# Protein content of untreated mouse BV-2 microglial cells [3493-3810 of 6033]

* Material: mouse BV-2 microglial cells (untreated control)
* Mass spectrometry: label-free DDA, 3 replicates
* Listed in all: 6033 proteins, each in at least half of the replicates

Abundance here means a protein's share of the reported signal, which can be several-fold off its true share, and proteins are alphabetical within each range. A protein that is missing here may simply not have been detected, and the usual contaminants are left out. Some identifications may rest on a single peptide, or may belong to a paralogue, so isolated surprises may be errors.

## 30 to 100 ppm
* Ak4 – Adenylate kinase 4, mitochondrial [Q9WUR9]
* Asah1 – Acid ceramidase [Q9WV54]
* Brd1 – Bromodomain-containing protein 1 [G5E8P1]
* C5ar1 – C5a anaphylatoxin chemotactic receptor 1 [P30993]
* Cc2d1b – Coiled-coil and C2 domain-containing protein 1B [Q8BRN9]
* Ccdc43 – Coiled-coil domain-containing protein 43 [Q9CR29]
* Cdc123 – Translation initiation factor eIF2 assembly protein [Q8CII2]
* Chek1 – Serine/threonine-protein kinase Chk1 [O35280]
* Coasy – Bifunctional coenzyme A synthase [Q9DBL7]
* Commd5 – COMM domain-containing protein 5 [A0A0R4J0U7]
* Commd7 – COMM domain-containing protein 7 [Q8BG94]
* Cops7b – COP9 signalosome complex subunit 7b [Q8BV13]
* Dhrs7 – Dehydrogenase/reductase SDR family member 7 [Q9CXR1]
* Dlg1 – Disks large homolog 1 [Q811D0]
* Dock7 – Dedicator of cytokinesis protein 7 [Q8R1A4]
* Dus3l – tRNA-dihydrouridine(47) synthase [A0A0R4IZY9]
* Exosc5 – Exosome complex component RRP46 [Q9CRA8]
* Fmc1 – Protein FMC1 homolog [Q9CR13]
* Fnbp4 – Formin-binding protein 4 [Q6ZQ03]
* Galm – Galactose mutarotase [Q8K157]
* Gk – Glycerol kinase [Q64516]
* Gpx1 – Glutathione peroxidase 1 [P11352]
* Ikbkb – Inhibitor of nuclear factor kappa-B kinase subunit beta [A0A0R4J0T4]
* Itga5 – Integrin alpha-5 [P11688]
* Itprid2 – Protein ITPRID2 [Q922B9]
* Klhl25 – Kelch-like protein 25 [Q8R2P1]
* Lactb2 – Endoribonuclease LACTB2 [Q99KR3]
* Mon2 – Mon2 protein [B9EKJ3]
* Mtfp1 – Mitochondrial fission process protein 1 [Q9CRB8]
* Mtnd1 – NADH-ubiquinone oxidoreductase chain 1 [P03888]
* Mtor – Serine/threonine-protein kinase mTOR [Q9JLN9]
* Ncapg2 – Condensin-2 complex subunit G2 [Q6DFV1]
* Nrf1 – Nrf1 protein [Q99K73]
* Ptpn9 – Tyrosine-protein phosphatase non-receptor type 9 [O35239]
* Rabep1 – Rab GTPase-binding effector protein 1 [O35551]
* Rcc1l – RCC1-like G exchanging factor-like protein [Q9CYF5]
* Rpe – Ribulose-phosphate 3-epimerase [Q8VEE0]
* Scrib – Protein scribble homolog [Q80U72]
* Sfxn2 – Sideroflexin-2 [Q925N2]
* Sh3bp5l – SH3 domain-binding protein 5-like [Q99LH9]
* Speg – Striated muscle-specific serine/threonine-protein kinase [E9QQ25]
* Stard7 – StAR-related lipid transfer protein 7, mitochondrial [Q8R1R3]
* Stat6 – Signal transducer and transcription activator 6 [P52633]
* Strn4 – Striatin-4 [P58404]
* Supt4h1a/Supt4h1b – Transcription elongation factor SPT4-A [P63271]
* Susd6 – Sushi domain-containing protein 6 [Q8BGE4]
* Tdp1 – Tyrosyl-DNA phosphodiesterase 1 [B8JJC1]
* Wdhd1 – WD repeat and HMG-box DNA-binding protein 1 [P59328]

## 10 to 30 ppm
* 2210010C04Rik – RIKEN cDNA 2210010C04 gene [Q9CPN9]
* Abraxas2 – BRISC complex subunit Abraxas 2 [Q3TCJ1]
* Afg2a – ATPase family gene 2 protein homolog A [Q3UMC0]
* Ago1 – Protein argonaute-1 [Q8CJG1]
* Agpat4 – 1-acyl-sn-glycerol-3-phosphate acyltransferase delta [Q8K4X7]
* Aifm2 – Ferroptosis suppressor protein 1 [Q8BUE4]
* Akt2 – RAC-beta serine/threonine-protein kinase [Q60823]
* Aldh1l2 – Mitochondrial 10-formyltetrahydrofolate dehydrogenase [Q8K009]
* Alkbh3 – Alpha-ketoglutarate-dependent dioxygenase alkB homolog 3 [Q8K1E6]
* Amdhd2 – N-acetylglucosamine-6-phosphate deacetylase [Q8JZV7]
* Anapc1 – Anaphase-promoting complex subunit 1 [P53995]
* Ank2 – Ankyrin-2 [Q8C8R3]
* Apip – Methylthioribulose-1-phosphate dehydratase [Q9WVQ5]
* Apobec3 – DNA dC->dU-editing enzyme APOBEC-3 [Q99J72]
* Arhgap10 – Rho GTPase-activating protein 10 [Q6Y5D8]
* Atad2 – ATPase family AAA domain-containing protein 2 [G3X963]
* Atl3 – Atlastin-3 [Q91YH5]
* Bcl7c – B-cell CLL/lymphoma 7 protein family member C [O08664]
* Bend3 – BEN domain-containing protein 3 [Q6PAL0]
* Bst2 – Bone marrow stromal antigen 2 [Q8R2Q8]
* Cald1 – Caldesmon 1 [Q8VCQ8]
* Camsap1 – Calmodulin-regulated spectrin-associated protein 1 [A0A0A0MQE5]
* Carhsp1 – Calcium-regulated heat stable protein 1 [Q9CR86]
* Caskin2 – Caskin-2 [Q8VHK1]
* Cd48 – CD48 antigen [P18181]
* Cdc20 – Cell division cycle protein 20 homolog [Q9JJ66]
* Cdc23 – Cell division cycle protein 23 homolog [Q8BGZ4]
* Cdc45 – Cell division control protein 45 homolog [Q9Z1X9]
* Cdk6 – Cyclin-dependent kinase 6 [Q64261]
* Cep43 – Centrosomal protein 43 [Q66JX5]
* Cep70 – Centrosomal protein of 70 kDa [Q6IQY5]
* Cetn3 – Centrin-3 [O35648]
* Chek2 – Serine/threonine-protein kinase Chk2 [Q9Z265]
* Chid1 – Chitinase domain-containing protein 1 [Q922Q9]
* Chmp3 – Charged multivesicular body protein 3 [Q9CQ10]
* Ciao2b – Cytosolic iron-sulfur assembly component 2B [Q9D187]
* Clasp1 – CLIP-associating protein 1 [A0A087WNW8]
* Clcnka – Chloride channel protein ClC-Ka [Q9WUB7]
* Cmc1 – COX assembly mitochondrial protein homolog [Q9CPZ8]
* Cnot11 – CCR4-NOT transcription complex subunit 11 [Q9CWN7]
* Cnpy4 – Protein canopy homolog 4 [Q8BQ47]
* Cog4 – Conserved oligomeric Golgi complex subunit 4 [Q8R1U1]
* Cog6 – Conserved oligomeric Golgi complex subunit 6 [A0A0R4J0L5]
* Commd3 – COMM domain-containing protein 3 [Q63829]
* Copg2 – Coatomer subunit gamma-2 [Q9QXK3]
* Cpsf4 – Cleavage and polyadenylation specific factor 4 isoform 1 [B2LVG5]
* Crat – Carnitine O-acetyltransferase [P47934]
* Crebbp – Histone lysine acetyltransferase CREBBP [P45481]
* Crtap – Cartilage-associated protein [Q9CYD3]
* Cryl1 – Lambda-crystallin homolog [Q99KP3]
* Cryz – Quinone oxidoreductase [P47199]
* Csnk1d – Casein kinase I isoform delta [Q9DC28]
* Cyfip2 – Cytoplasmic FMR1-interacting protein 2 [Q5SQX6]
* Cyp51a1 – Lanosterol 14-alpha demethylase [Q8K0C4]
* Dcaf8 – DDB1- and CUL4-associated factor 8 [Q8N7N5]
* Dcp1a – mRNA-decapping enzyme 1A [Q91YD3]
* Dctd – Deoxycytidylate deaminase [Q8K2D6]
* Dennd10 – DENN domain-containing protein 10 [Q9D8N2]
* Desi1 – Desumoylating isopeptidase 1 [Q9CQT7]
* Dhrs4 – Dehydrogenase/reductase SDR family member 4 [Q99LB2]
* Dlgap4 – Disks large-associated protein 4 [B1AZP2]
* Dmac1 – Distal membrane-arm assembly complex protein 1 [Q9CQ00]
* Dnajc21 – DnaJ homolog subfamily C member 21 [E9Q8D0]
* Dock10 – Dedicator of cytokinesis protein 10 [Q8BZN6]
* Dpcd – Protein DPCD [Q8BPA8]
* Dpm3 – Dolichol-phosphate mannosyltransferase subunit 3 [Q9D1Q4]
* Dpy30 – Protein dpy-30 homolog [Q99LT0]
* Dst – Dystonin [S4R1P5]
* Dtx3l – E3 ubiquitin-protein ligase DTX3L [Q3UIR3]
* Dtymk – Thymidylate kinase [P97930]
* Dusp11 – RNA/RNP complex-1-interacting phosphatase [Q6NXK5]
* Dvl2 – Segment polarity protein dishevelled homolog DVL-2 [Q60838]
* Dyrk1a – Dual-specificity tyrosine-phosphorylation-regulated kinase 1A [A1L341]
* Ebp – 3-beta-hydroxysteroid-Delta(8),Delta(7)-isomerase [P70245]
* Ecd – Protein ecdysoneless homolog [Q9CS74]
* Echdc1 – Ethylmalonyl-CoA decarboxylase [Q9D9V3]
* Elf2 – ETS-related transcription factor Elf-2 [Q9JHC9]
* Emc6 – ER membrane protein complex subunit 6 [Q9CQW0]
* Eps15 – Epidermal growth factor receptor substrate 15 [P42567]
* Ethe1 – Persulfide dioxygenase ETHE1, mitochondrial [Q9DCM0]
* Evi2b – Protein EVI2B [Q8VD58]
* Exoc2 – Exocyst complex component 2 [Q9D4H1]
* Exoc8 – Exocyst complex component 8 [Q6PGF7]
* Faim – Fas apoptotic inhibitory molecule 1 [Q9WUD8]
* Fam133b – Protein FAM133B [Q9CVI2]
* Fcgr3 – Low affinity immunoglobulin gamma Fc region receptor III [A0A0B4J1M6]
* Fcho2 – F-BAR domain only protein 2 [Q3UQN2]
* Fdft1 – Squalene synthase [P53798]
* Fntb – Protein farnesyltransferase subunit beta [Q8K2I1]
* Gabpb2 – GA-binding protein subunit beta-2 [P81069]
* Galns – N-acetylgalactosamine-6-sulfatase [Q571E4]
* Gfm2 – Ribosome-releasing factor 2, mitochondrial [Q8R2Q4]
* Gins1 – DNA replication complex GINS protein PSF1 [Q9CZ15]
* Glb1 – Beta-galactosidase [P23780]
* Glmn – Glomulin [Q8BZM1]
* Gm20671 – Predicted gene 20671 [F6TVX7]
* Gng12 – Guanine nucleotide-binding protein G(I)/G(S)/G(O) subunit gamma-12 [Q9DAS9]
* Golph3l – Golgi phosphoprotein 3-like [Q8R088]
* Gopc – Golgi-associated PDZ and coiled-coil motif-containing protein [Q8BH60]
* Grk2 – Beta-adrenergic receptor kinase 1 [Q99MK8]
* Gtf2h3 – General transcription factor IIH subunit 3 [Q8VD76]
* Hacd2 – Very-long-chain (3R)-3-hydroxyacyl-CoA dehydratase 2 [Q9D3B1]
* Hdhd2 – Haloacid dehalogenase-like hydrolase domain-containing protein 2 [Q3UGR5]
* Homer3 – Homer protein homolog 3 [Q99JP6]
* Hook2 – Protein Hook homolog 2 [Q7TMK6]
* Hs1bp3 – HCLS1-binding protein 3 [Q3TC93]
* Ift22 – Intraflagellar transport protein 22 homolog [Q9DAI2]
* Inpp5f – Phosphatidylinositide phosphatase SAC2 [Q8CDA1]
* Ints11 – Integrator complex subunit 11 [Q9CWS4]
* Irf3 – Interferon regulatory factor 3 [P70671]
* Isg15 – Ubiquitin-like protein ISG15 [Q64339]
* Itsn1 – Intersectin-1 [Q9Z0R4]
* Jagn1 – Protein jagunal homolog 1 [Q5XKN4]
* Kctd5 – BTB/POZ domain-containing protein KCTD5 [Q8VC57]
* Kdsr – 3-ketodihydrosphingosine reductase [Q6GV12]
* Kpna6 – Importin subunit alpha-7 [O35345]
* Lars2 – Probable leucine--tRNA ligase, mitochondrial [Q8VDC0]
* Lhpp – Phospholysine phosphohistidine inorganic pyrophosphate phosphatase [Q9D7I5]
* LRWD1 – Leucine-rich repeat and WD repeat-containing protein 1 [Q8BUI3]
* Lxn – Latexin [P70202]
* Mad2l1bp – MAD2L1-binding protein [Q9DCX1]
* Mafg – Transcription factor MafG [O54790]
* Man1a2 – Mannosyl-oligosaccharide 1,2-alpha-mannosidase IB [P39098]
* Map2k6 – Dual specificity mitogen-activated protein kinase kinase 6 [P70236]
* Map4k1 – Mitogen-activated protein kinase kinase kinase kinase 1 [P70218]
* Map6 – Microtubule-associated protein 6 [Q7TSJ2]
* Mark2 – Serine/threonine-protein kinase MARK2 [Q05512]
* Mbnl1 – Muscleblind-like protein 1 [A0A0A6YVV8]
* Mccc1 – Methylcrotonoyl-CoA carboxylase subunit alpha, mitochondrial [Q99MR8]
* Mcu – Calcium uniporter protein, mitochondrial [Q3UMR5]
* Meaf6 – Chromatin modification-related protein MEAF6 [Q2VPQ9]
* Mecr – Enoyl-[acyl-carrier-protein] reductase, mitochondrial [Q9DCS3]
* Med13l – Mediator of RNA polymerase II transcription subunit 13-like [Q6JPI3]
* Mob2 – MOB kinase activator 2 [Q8VI63]
* Mpc1 – Mitochondrial pyruvate carrier 1 [P63030]
* Mpeg1 – Macrophage-expressed gene 1 protein [E9QN37]
* Mrm3 – rRNA methyltransferase 3, mitochondrial [Q5ND52]
* Mrpl20 – Large ribosomal subunit protein bL20m [Q9CQL4]
* Mrpl53 – Large ribosomal subunit protein mL53 [Q9D1H8]
* Mrps11 – Small ribosomal subunit protein uS11m [Q9DCA2]
* Mthfsl – 5-formyltetrahydrofolate cyclo-ligase [L7N466]
* Mtres1 – Mitochondrial transcription rescue factor 1 [Q9CQF4]
* Naa16 – N-alpha-acetyltransferase 16, NatA auxiliary subunit [Q9DBB4]
* Naa35 – N-alpha-acetyltransferase 35, NatC auxiliary subunit [Q6PHQ8]
* Ncdn – Neurochondrin [Q9Z0E0]
* Ndufa5 – NADH dehydrogenase [ubiquinone] 1 alpha subcomplex subunit 5 [Q9CPP6]
* Ndufs5 – NADH dehydrogenase [ubiquinone] iron-sulfur protein 5 [Q99LY9]
* Necap1 – Adaptin ear-binding coat-associated protein 1 [Q9CR95]
* Nedd1 – Protein NEDD1 [P33215]
* Nelfa – Negative elongation factor A [Q8BG30]
* Nfkb1 – Nuclear factor NF-kappa-B p105 subunit [P25799]
* Nhlrc2 – NHL repeat-containing protein 2 [Q8BZW8]
* Nkrf – NF-kappa-B-repressing factor [Q8BY02]
* Noa1 – Nitric oxide-associated protein 1 [Q9JJG9]
* Nt5c3b – 7-methylguanosine phosphate-specific 5'-nucleotidase [Q3UFY7]
* Nudcd3 – NudC domain-containing protein 3 [Q8R1N4]
* Nudt14 – Uridine diphosphate glucose pyrophosphatase NUDT14 [Q9D142]
* Nudt3 – Diphosphoinositol polyphosphate phosphohydrolase 1 [Q9JI46]
* Nufip1 – FMR1-interacting protein NUFIP1 [Q9QXX8]
* Nxt1 – NTF2-related export protein 1 [Q9QZV9]
* Orc2 – Origin recognition complex subunit 2 [Q60862]
* Orc3 – Origin recognition complex subunit 3 [Q9JK30]
* Osbp – Oxysterol-binding protein 1 [Q3B7Z2]
* Otud7b – OTU domain-containing protein 7B [B2RUR8]
* Oxnad1 – Oxidoreductase NAD-binding domain-containing protein 1 [Q8VE38]
* Pdf – Peptide deformylase, mitochondrial [S4R2K0]
* Pdp2 – [Pyruvate dehydrogenase [acetyl-transferring]]-phosphatase 2, mitochondrial [Q504M2]
* Phf23 – PHD finger protein 23 [Q8BSN5]
* Pik3cg – Phosphatidylinositol 4,5-bisphosphate 3-kinase catalytic subunit gamma isoform [Q9JHG7]
* Polr3c – DNA-directed RNA polymerase III subunit RPC3 [Q9D483]
* Pomp – Proteasome maturation protein [Q9CQT5]
* Ppif – Peptidyl-prolyl cis-trans isomerase F, mitochondrial [Q99KR7]
* Ppm1b – Protein phosphatase 1B [P36993]
* Ppp6r1 – Serine/threonine-protein phosphatase 6 regulatory subunit 1 [Q7TSI3]
* Ppt1 – Palmitoyl-protein thioesterase 1 [O88531]
* Proser1 – Proline and serine-rich protein 1 [Q5PRE5]
* Prune1 – Exopolyphosphatase PRUNE1 [Q8BIW1]
* Psmb9 – Proteasome subunit beta type-9 [P28076]
* Psmd10 – 26S proteasome non-ATPase regulatory subunit 10 [Q9Z2X2]
* Pum1 – Pumilio homolog 1 [Q80U78]
* Rabggtb – Geranylgeranyl transferase type-2 subunit beta [P53612]
* Rabl6 – Rab-like protein 6 [Q5U3K5]
* Rap2c – Ras-related protein Rap-2c [Q8BU31]
* Rbbp9 – Serine hydrolase RBBP9 [O88851]
* Rbm42 – RNA-binding protein 42 [D3YYW8]
* Rbmx2 – RNA-binding motif protein, X-linked 2 [Q8R0F5]
* Rcsd1 – CapZ-interacting protein [Q3UZA1]
* Reep4 – Receptor expression-enhancing protein 4 [Q8K072]
* Rela – Transcription factor p65 [Q04207]
* Retsat – All-trans-retinol 13,14-reductase [Q64FW2]
* Rilpl2 – RILP-like protein 2 [Q99LE1]
* Riok1 – Serine/threonine-protein kinase RIO1 [Q922Q2]
* Rnf126 – E3 ubiquitin-protein ligase RNF126 [Q91YL2]
* Rnf40 – E3 ubiquitin-protein ligase BRE1B [Q3U319]
* Rock2 – Rho-associated protein kinase [F8VPK5]
* Rpap3 – RNA polymerase II-associated protein 3 [Q9D706]
* Rtf2 – Replication termination factor 2 [Q99K95]
* Runx1 – Runt-related transcription factor [G3UWD2]
* Sbf1 – Myotubularin-related protein 5 [Q6ZPE2]
* Sec62 – Translocation protein SEC62 [Q8BU14]
* Sh3bp1 – SH3 domain-binding protein 1 [P55194]
* Shfl – Shiftless antiviral inhibitor of ribosomal frameshifting protein homolog [Q8CAK3]
* Shq1 – Protein SHQ1 homolog [Q7TMX5]
* Siva1 – Apoptosis regulatory protein Siva [O54926]
* Slain2 – SLAIN motif-containing protein 2 [Q8CI08]
* Slc19a1 – Reduced folate transporter [P41438]
* Slc25a25 – Mitochondrial adenyl nucleotide antiporter SLC25A25 [A2ASZ8]
* Slc4a1ap – Solute carrier family 4 (anion exchanger), member 1, adaptor protein [E9PX68]
* Slc6a6 – Sodium- and chloride-dependent taurine transporter [O35316]
* Slu7 – Pre-mRNA-splicing factor SLU7 [Q8BHJ9]
* Smap2 – Stromal membrane-associated protein 2 [Q7TN29]
* Smyd3 – Histone-lysine N-methyltransferase SMYD3 [Q9CWR2]
* Snx18 – Sorting nexin [Q8C788]
* Snx8 – Sorting nexin-8 [Q8CFD4]
* Spg21 – Maspardin [Q9CQC8]
* Spns1 – Protein spinster homolog 1 [Q8R0G7]
* Sqle – Squalene monooxygenase [P52019]
* Srek1 – Splicing regulatory glutamine/lysine-rich protein 1 [Q8BZX4]
* Srxn1 – Sulfiredoxin-1 [Q9D975]
* Stag1 – Cohesin subunit SA-1 [Q9D3E6]
* Stat3 – Signal transducer and activator of transcription 3 [P42227]
* Stk11 – Serine/threonine-protein kinase STK11 [Q9WTK7]
* Stn1 – CST complex subunit STN1 [Q8K2X3]
* Surf2 – Surfeit locus protein 2 [P09926]
* Syf2 – Pre-mRNA-splicing factor SYF2 [Q9D198]
* Synj1 – Synaptojanin-1 [D3Z656]
* Tapt1 – Transmembrane anterior posterior transformation protein 1 [Q4VBD2]
* Tarbp2 – RISC-loading complex subunit TARBP2 [P97473]
* Tars2 – Threonine--tRNA ligase, mitochondrial [Q3UQ84]
* Tbk1 – Serine/threonine-protein kinase TBK1 [Q9WUN2]
* Tefm – Transcription elongation factor, mitochondrial [Q5SSK3]
* Tent2 – Poly(A) RNA polymerase GLD2 [Q91YI6]
* Them6 – Protein THEM6 [Q80ZW2]
* Timm17a – Mitochondrial import inner membrane translocase subunit Tim17-A [Q9Z0V8]
* Timmdc1 – Complex I assembly factor TIMMDC1, mitochondrial [Q8BUY5]
* Tipin – TIMELESS-interacting protein [Q91WA1]
* Tmem144 – Transmembrane protein 144 [Q8VEH0]
* Tmem186 – Transmembrane protein 186 [Q9CR76]
* Tmem201 – Transmembrane protein 201 [A2A8U2]
* Tnfaip8l1 – Tumor necrosis factor alpha-induced protein 8-like protein 1 [Q8K288]
* Tnfaip8l2 – Tumor necrosis factor alpha-induced protein 8-like protein 2 [Q9D8Y7]
* Tollip – Toll-interacting protein [Q9QZ06]
* Tor1aip2 – Torsin-1A-interacting protein 2 [Q8BYU6]
* Trabd – TraB domain-containing protein [Q99JY4]
* Trim32 – E3 ubiquitin-protein ligase TRIM32 [Q8CH72]
* Txnip – Thioredoxin-interacting protein [Q8BG60]
* Txnrd2 – Thioredoxin reductase 2, mitochondrial [Q9JLT4]
* Ube2e1 – Ubiquitin-conjugating enzyme E2 E1 [P52482]
* Ube2g2 – Ubiquitin-conjugating enzyme E2 G2 [P60605]
* Ube2h – Ubiquitin-conjugating enzyme E2 H [P62257]
* Uckl1 – Uridine-cytidine kinase-like 1 [Q91YL3]
* Ufsp2 – Ufm1-specific protease 2 [Q99K23]
* Uimc1 – BRCA1-A complex subunit RAP80 [A0A0R4J073]
* Upf2 – Regulator of nonsense transcripts 2 [A2AT37]
* Usp24 – Ubiquitin carboxyl-terminal hydrolase 24 [B1AY13]
* Vamp7 – Vesicle-associated membrane protein 7 [P70280]
* Virma – Protein virilizer homolog [A2AIV2]
* Vps33b – Vacuolar protein sorting-associated protein 33B [P59016]
* Vps36 – Vacuolar protein-sorting-associated protein 36 [Q91XD6]
* Vps54 – Vacuolar protein sorting-associated protein 54 [Q5SPW0]
* Wars2 – Tryptophan--tRNA ligase, mitochondrial [Q9CYK1]
* Wdr48 – WD repeat-containing protein 48 [Q8BH57]
* Xpo7 – Exportin-7 [Q9EPK7]
* Zbtb11 – Zinc finger and BTB domain-containing protein 11 [G5E8B9]
* Zdhhc20 – Palmitoyltransferase ZDHHC20 [Q5Y5T1]
* Zfp638 – Zinc finger protein 638 [A0A0N4SV80]
* Znf568 – Zinc finger protein 568 [E9PYI1]
* Znf771 – Zinc finger protein 771 [Q8BJ90]
* Znf830 – Zinc finger protein 830 [Q8R1N0]
* Znhit3 – Zinc finger HIT domain-containing protein 3 [Q9CQK1]